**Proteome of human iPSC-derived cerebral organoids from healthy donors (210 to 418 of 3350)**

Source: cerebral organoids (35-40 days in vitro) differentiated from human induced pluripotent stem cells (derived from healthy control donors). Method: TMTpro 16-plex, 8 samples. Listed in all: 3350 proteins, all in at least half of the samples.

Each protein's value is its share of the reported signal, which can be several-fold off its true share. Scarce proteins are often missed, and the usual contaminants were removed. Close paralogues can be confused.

gene,accession,protein name,share (ppm)
ESD,P10768,S-formylglutathione hydrolase,960
CSE1L,P55060,Exportin-2,960
EIF3A,Q14152,Eukaryotic translation initiation factor 3 subunit A,950
HYOU1,Q9Y4L1,Hypoxia up-regulated protein 1,950
SF3B1,O75533,Splicing factor 3B subunit 1,950
NPM1,P06748,Nucleophosmin,950
WDR1,O75083,WD repeat-containing protein 1,940
DARS1,P14868,"Aspartate--tRNA ligase, cytoplasmic",940
PRPF8,Q6P2Q9,Pre-mRNA-processing-splicing factor 8,940
GDI1,P31150,Rab GDP dissociation inhibitor alpha,940
AARS1,P49588,"Alanine--tRNA ligase, cytoplasmic",940
RRBP1/CGN,Q9P2E9,Ribosome-binding protein 1,940
RPS27A,P62979,Ubiquitin-ribosomal protein eS31 fusion protein,930
RPS5,P46782,Small ribosomal subunit protein uS7,930
ATP5F1B,P06576,"ATP synthase F(1) complex subunit beta, mitochondrial",930
POSTN,Q15063,Periostin,930
RPS4X,P62701,"Small ribosomal subunit protein eS4, X isoform",930
PTBP1,P26599,Polypyrimidine tract-binding protein 1,920
PLS3/PLS1,P13797,Plastin-3,920
SUB1,P53999,Activated RNA polymerase II transcriptional coactivator p15,910
EFTUD2,Q15029,116 kDa U5 small nuclear ribonucleoprotein component,910
VAPA,Q9P0L0,Vesicle-associated membrane protein-associated protein A,910
HADHA,P40939,"Trifunctional enzyme subunit alpha, mitochondrial",910
SNRNP200,O75643,U5 small nuclear ribonucleoprotein 200 kDa helicase,900
DLD,P09622,"Dihydrolipoyl dehydrogenase, mitochondrial",900
SSB,P05455,Lupus La protein,900
PLEC,Q15149,Plectin,900
SEPTIN7,Q16181,Septin-7,900
RPL6,Q02878,Large ribosomal subunit protein eL6,900
P4HA1,P13674,Prolyl 4-hydroxylase subunit alpha-1,890
XPO1,O14980,Exportin-1,890
CAP1,Q01518,Adenylyl cyclase-associated protein 1,890
PSMD13,Q9UNM6,26S proteasome non-ATPase regulatory subunit 13,890
SKP1,P63208,S-phase kinase-associated protein 1,880
RTCB,Q9Y3I0,RNA-splicing ligase RtcB homolog,880
ADH5,P11766,Alcohol dehydrogenase class-3,880
RCN1,Q15293,Reticulocalbin-1,880
LDHB/LDHAL6A,P07195,L-lactate dehydrogenase B chain,880
HSPA6/HSPA7,P17066,Heat shock 70 kDa protein 6,880
TPM4/CCDC57,P67936,Tropomyosin alpha-4 chain,880
VDAC2,P45880,Non-selective voltage-gated ion channel VDAC2,880
VCAN,P13611,Versican core protein,870
H1-2,P16403,Histone H1.2,860
TPM1,P09493,Tropomyosin alpha-1 chain,860
HSPH1,Q92598,Heat shock protein 105 kDa,860
COPA,P53621,Coatomer subunit alpha,860
DDAH2,O95865,Putative hydrolase DDAH2,850
SEPTIN2,Q15019,Septin-2,850
PFN1,P07737,Profilin-1,850
RPL18A,Q02543,Large ribosomal subunit protein eL20,850
KRT18/KRT35,P05783,"Keratin, type I cytoskeletal 18",850
YARS1,P54577,"Tyrosine--tRNA ligase, cytoplasmic",840
TBCA,O75347,Tubulin-specific chaperone A,830
HNRNPA0,Q13151,Heterogeneous nuclear ribonucleoprotein A0,830
PRKCSH,P14314,Glucosidase 2 subunit beta,830
DDX3X/DDX3Y,O00571,ATP-dependent RNA helicase DDX3X,820
TUFM,P49411,"Elongation factor Tu, mitochondrial",820
KPNB1,Q14974,Importin subunit beta-1,810
RPLP2/RPLP1,P05387,Large ribosomal subunit protein P2,810
PRDX3,P30048,"Thioredoxin-dependent peroxide reductase, mitochondrial",810
LMF1,Q96S06,Lipase maturation factor 1,810
GARS1,P41250,Glycine--tRNA ligase,810
IDH2,P48735,"Isocitrate dehydrogenase [NADP], mitochondrial",800
RPL8,P62917,Large ribosomal subunit protein uL2,800
KIF5B,P33176,Kinesin-1 heavy chain,800
RPL10/RPL10L,P27635,Large ribosomal subunit protein uL16,800
HNRNPAB,Q99729,Heterogeneous nuclear ribonucleoprotein A/B,800
RPL26,P61254,Large ribosomal subunit protein uL24,800
HSPB1,P04792,Heat shock protein beta-1,800
PSAT1,Q9Y617,Phosphoserine aminotransferase,800
TARS1/TARS3,P26639,"Threonine--tRNA ligase 1, cytoplasmic",790
RPL7A,P62424,Large ribosomal subunit protein eL8,790
APOE,P02649,Apolipoprotein E,790
TXN,P10599,Thioredoxin,790
PSMC6,P62333,26S proteasome regulatory subunit 10B,790
CAPZB,P47756,F-actin-capping protein subunit beta,780
EPRS1,P07814,Bifunctional glutamate/proline--tRNA ligase,780
PFKM,P08237,"ATP-dependent 6-phosphofructokinase, muscle type",770
SEC31A,O94979,Protein transport protein Sec31A,770
MAPK1,P28482,Mitogen-activated protein kinase 1,770
ALDH2,P05091,"Aldehyde dehydrogenase, mitochondrial",770
MAP4,P27816,Microtubule-associated protein 4,770
RPL13,P26373,Large ribosomal subunit protein eL13,760
HINT1,P49773,Adenosine 5'-monophosphoramidase HINT1,760
PSMD3,O43242,26S proteasome non-ATPase regulatory subunit 3,760
MTHFD1,P11586,"C-1-tetrahydrofolate synthase, cytoplasmic",760
NIPSNAP1,Q9BPW8,Protein NipSnap homolog 1,760
GSTP1,P09211,Glutathione S-transferase P,760
IARS1,P41252,"Isoleucine--tRNA ligase, cytoplasmic",760
PCBP1,Q15365,Poly(rC)-binding protein 1,760
EIF4G1,Q04637,Eukaryotic translation initiation factor 4 gamma 1,760
IQGAP1,P46940,Ras GTPase-activating-like protein IQGAP1,750
PRKAR2A,P13861,cAMP-dependent protein kinase type II-alpha regulatory subunit,750
RANBP1,P43487,Ran-specific GTPase-activating protein,750
RPS13,P62277,Small ribosomal subunit protein uS15,750
MAPRE1,Q15691,Microtubule-associated protein RP/EB family member 1,750
NUTF2,P61970,Nuclear transport factor 2,750
RUVBL2,Q9Y230,RuvB-like 2,750
CNN3/CNN1,Q15417,Calponin-3,750
UGDH,O60701,UDP-glucose 6-dehydrogenase,740
NAP1L1,P55209,Nucleosome assembly protein 1-like 1,740
CTNNB1,P35222,Catenin beta-1,740
RDX,P35241,Radixin,740
EIF5A/EIF5A2/EIF5AL1,P63241,Eukaryotic translation initiation factor 5A-1,740
CHD4/CHD5,Q14839,Chromodomain-helicase-DNA-binding protein 4,740
ATP5PO,P48047,"ATP synthase peripheral stalk subunit OSCP, mitochondrial",740
IGF2BP2,Q9Y6M1,Insulin-like growth factor 2 mRNA-binding protein 2,730
EIF3C/EIF3CL,Q99613,Eukaryotic translation initiation factor 3 subunit C,730
LRPPRC,P42704,"Leucine-rich PPR motif-containing protein, mitochondrial",730
ARPC3,O15145,Actin-related protein 2/3 complex subunit 3,730
SRSF3,P84103,Serine/arginine-rich splicing factor 3,730
SF3B3,Q15393,Splicing factor 3B subunit 3,730
HNRNPUL2,Q1KMD3,Heterogeneous nuclear ribonucleoprotein U-like protein 2,720
SHMT2,P34897,"Serine hydroxymethyltransferase, mitochondrial",720
GART,P22102,Trifunctional purine biosynthetic protein adenosine-3,720
RPL35A,P18077,Large ribosomal subunit protein eL33,720
ELAVL1,Q15717,ELAV-like protein 1,720
NCAM1,P13591,Neural cell adhesion molecule 1,720
PA2G4,Q9UQ80,Proliferation-associated protein 2G4,720
RAB1A,P62820,Ras-related protein Rab-1A,710
SFN,P31947,14-3-3 protein sigma,710
COPB1,P53618,Coatomer subunit beta,710
PYGB,P11216,"Glycogen phosphorylase, brain form",710
CORO1C,Q9ULV4,Coronin-1C,710
H2BC21/H2BC3/H2BC17/…,Q16778,Histone H2B type 2-E,710
INA,Q16352,Alpha-internexin,710
RPL10A,P62906,Large ribosomal subunit protein uL1,700
USP5,P45974,Ubiquitin carboxyl-terminal hydrolase 5,700
RAC1/RAC2,P63000,Ras-related C3 botulinum toxin substrate 1,690
SAFB,Q15424,Scaffold attachment factor B1,690
PSMA1,P25786,Proteasome subunit alpha type-1,690
ARF4,P18085,ADP-ribosylation factor 4,690
MYL6,P60660,Myosin light polypeptide 6,690
AKR7A2/AKR7L/AKR7A3,O43488,Aflatoxin B1 aldehyde reductase member 2,690
KARS1,Q15046,Lysine--tRNA ligase,690
PHB1,P35232,Prohibitin 1,690
ACTN1,P12814,Alpha-actinin-1,680
PSMC3,P17980,26S proteasome regulatory subunit 6A,680
STMN1/STMN4,P16949,Stathmin,680
RBBP7,Q16576,Histone-binding protein RBBP7,680
RPS6,P62753,Small ribosomal subunit protein eS6,680
ECH1,Q13011,"Delta(3,5)-Delta(2,4)-dienoyl-CoA isomerase, mitochondrial",680
ATP1A1,P05023,Sodium/potassium-transporting ATPase subunit alpha-1,680
CALU,O43852,Calumenin,680
RPL23,P62829,Large ribosomal subunit protein uL14,680
RPS18,P62269,Small ribosomal subunit protein uS13,670
TMPO,P42167,"Lamina-associated polypeptide 2, isoforms beta/gamma",670
PXDN,Q92626,Peroxidasin homolog,670
RAB7A,P51149,Ras-related protein Rab-7a,670
PSIP1,O75475,PC4 and SFRS1-interacting protein,670
ACTR2,P61160,Actin-related protein 2,660
HNRNPH3,P31942,Heterogeneous nuclear ribonucleoprotein H3,660
IPO5,O00410,Importin-5,660
AKR1B1,P15121,Aldo-keto reductase family 1 member B1,660
IGF2BP3,O00425,Insulin-like growth factor 2 mRNA-binding protein 3,660
ARPC2,O15144,Actin-related protein 2/3 complex subunit 2,660
TRA2B,P62995,Transformer-2 protein homolog beta,660
PSMA3,P25788,Proteasome subunit alpha type-3,660
AP2B1,P63010,AP-2 complex subunit beta,650
GSTO1,P78417,Glutathione S-transferase omega-1,650
ATIC,P31939,Bifunctional purine biosynthesis protein ATIC,650
GLG1,Q92896,Golgi apparatus protein 1,650
GLOD4,Q9HC38,Glyoxalase domain-containing protein 4,650
SMARCA5,O60264,SWI/SNF-related matrix-associated actin-dependent regulator of chromatin subfamily A member 5,650
MACROH2A2,Q9P0M6,Core histone macro-H2A.2,640
CS,O75390,"Citrate synthase, mitochondrial",640
PSMA6,P60900,Proteasome subunit alpha type-6,640
RPL32,P62910,Large ribosomal subunit protein eL32,640
PAFAH1B1,P43034,Platelet-activating factor acetylhydrolase IB subunit beta,640
DDX5,P17844,Probable ATP-dependent RNA helicase DDX5,630
TUBA1B,P68363,Tubulin alpha-1B chain,630
RAB6A/RAB6D/RAB39A,P20340,Ras-related protein Rab-6A,630
COX5A,P20674,"Cytochrome c oxidase subunit 5A, mitochondrial",630
SERPINB9/SERPINB8/SERPINI2,P50453,Serpin B9,630
RAB2A,P61019,Ras-related protein Rab-2A,620
ACTR3/ACTR3B/ACTR3C,P61158,Actin-related protein 3,620
SUPT16H,Q9Y5B9,FACT complex subunit SPT16,620
GAA,P10253,Lysosomal alpha-glucosidase,620
MCM3,P25205,DNA replication licensing factor MCM3,610
PAICS,P22234,Bifunctional phosphoribosylaminoimidazole carboxylase/phosphoribosylaminoimidazole succinocarboxamide synthetase,610
FUBP1,Q96AE4,Far upstream element-binding protein 1,610
TUBB4A,P04350,Tubulin beta-4A chain,610
GSTM3,P21266,Glutathione S-transferase Mu 3,600
ALDH1A1,P00352,Aldehyde dehydrogenase 1A1,600
GNB2,P62879,Guanine nucleotide-binding protein G(I)/G(S)/G(T) subunit beta-2,600
RPL12,P30050,Large ribosomal subunit protein uL11,600
RALY,Q9UKM9,RNA-binding protein Raly,600
MCM7,P33993,DNA replication licensing factor MCM7,600
RPL13A/RPL13AP3,P40429,Large ribosomal subunit protein uL13,600
RPL18,Q07020,Large ribosomal subunit protein eL18,600
WARS1,P23381,"Tryptophan--tRNA ligase, cytoplasmic",600
RAB11B/RAB11A,Q15907,Ras-related protein Rab-11B,590
DDOST,P39656,Dolichyl-diphosphooligosaccharide--protein glycosyltransferase 48 kDa subunit,590
NHERF1,O14745,Na(+)/H(+) exchange regulatory cofactor NHE-RF1,590
MAP2K2,P36507,Dual specificity mitogen-activated protein kinase kinase 2,590
GMPS,P49915,GMP synthase [glutamine-hydrolyzing],590
SRSF6,Q13247,Serine/arginine-rich splicing factor 6,590
RPL28,P46779,Large ribosomal subunit protein eL28,590
SNX2,O60749,Sorting nexin-2,590
EIF4A3,P38919,Eukaryotic initiation factor 4A-III,580
DPYSL4,O14531,Dihydropyrimidinase-related protein 4,580
HADH,Q16836,"Hydroxyacyl-coenzyme A dehydrogenase, mitochondrial",580
OLA1,Q9NTK5,Obg-like ATPase 1,580
MDK,P21741,Midkine,580
PDHA1/PDHA2,P08559,"Pyruvate dehydrogenase E1 component subunit alpha, somatic form, mitochondrial",580
RPL31,P62899,Large ribosomal subunit protein eL31,570
USP14,P54578,Ubiquitin carboxyl-terminal hydrolase 14,570
AP2A1,O95782,AP-2 complex subunit alpha-1,570
CLTA,P09496,Clathrin light chain A,570